At2g30880 Uncharacterized protein At2g30880 in Arabidopsis thaliana [AT2G30880]

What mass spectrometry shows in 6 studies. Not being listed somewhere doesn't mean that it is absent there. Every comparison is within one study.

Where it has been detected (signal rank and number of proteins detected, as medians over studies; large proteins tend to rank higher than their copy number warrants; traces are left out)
  embryo; no. 1100 of 1900 (1 study)
  root; no. 2500 of 7600 (3 studies, 2500 to 2700)

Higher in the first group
  pNHP1 line vs wild type, in leaves of 28-day-old Arabidopsis thaliana plants: 1.8× (n=3)
  300 mM mannitol vs control, 24 h, in roots of Arabidopsis thaliana Col-0 seedlings: 1.5× (n=4)

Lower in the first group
  carbon starvation vs control with carbon, in Arabidopsis thaliana Col-0 plants: 2.7× (n=4)
  nitrogen starvation vs control with nitrogen, in atg5 knockout, in Arabidopsis thaliana plants: 1.7× (n=4)